**Extracellular vesicle-enriched fraction from human ARPE-19 retinal pigment epithelial cells expressing HSV-1 glycoprotein G versus empty vector**

Human ARPE-19 retinal pigment epithelial cells were stably transduced with a lentivirus carrying codon-optimised herpes simplex virus type 1 glycoprotein G (gG, encoded by US4), or with an empty vector. The cells were conditioned in serum-free medium for a day. The medium was cleared of debris and large vesicles, filtered through 0.22 µm and ultracentrifuged, and the resulting pellet was taken as the vesicle-enriched fraction. HSV-1 gG is a viral glycoprotein known to bind chemokines, and the study tested whether it alters what epithelial vesicles carry in ways that could influence neurite outgrowth.

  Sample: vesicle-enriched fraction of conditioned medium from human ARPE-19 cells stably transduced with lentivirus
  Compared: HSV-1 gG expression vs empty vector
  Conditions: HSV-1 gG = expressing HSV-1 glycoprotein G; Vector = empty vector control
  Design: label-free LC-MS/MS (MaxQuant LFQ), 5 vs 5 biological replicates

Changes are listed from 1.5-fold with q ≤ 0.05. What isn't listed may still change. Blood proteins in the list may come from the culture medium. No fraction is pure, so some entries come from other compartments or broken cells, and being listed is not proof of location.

Of 95 proteins compared, none was higher and 2 lower in “HSV-1 gG” than in “Vector”.

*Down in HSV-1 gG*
ANXA1: 2.4×, q=0.02; THBS1: 2.3×, q=0.009.

Annexin A1 and thrombospondin-1 are both secreted or extracellular proteins that are commonly found in conditioned medium and vesicle preparations, and both were lower when gG was expressed. A high-speed pellet like this one is a crude fraction that can also contain co-sedimenting soluble proteins and extracellular matrix, not only vesicles.